At1g69030 (BSD domain-containing protein), Arabidopsis thaliana [AT1G69030]

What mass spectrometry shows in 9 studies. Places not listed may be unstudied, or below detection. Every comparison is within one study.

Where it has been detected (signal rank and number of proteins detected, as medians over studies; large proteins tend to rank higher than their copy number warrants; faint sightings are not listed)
• cell suspension culture	no. 1800 of 4800 (1 study)
• cultured cells	no. 1700 of 2800 (1 study)
• whole plant	no. 3000 of 7600 (2 studies, 2600 to 3300)
• seedling	no. 3200 of 5600 (4 studies, 1300 to 4200)

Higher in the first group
• 150 mM NaCl for 2 days vs untreated, in Col-0 — seedlings of Arabidopsis thaliana Col-0 — quantified only in Col-0 salt (n=3)
• carbon starvation vs control with carbon, in atg7 knockout — Arabidopsis thaliana plants — 1.5× (n=4)
• carbon starvation vs control with carbon, in atg8 nine-gene mutant — Arabidopsis thaliana plants — 1.5× (n=4)

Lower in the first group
• 24 h white light vs 0 h (etiolated) — whole seedlings of Arabidopsis thaliana Col-0 grown 3 days in the dark — 1.6× (n=3)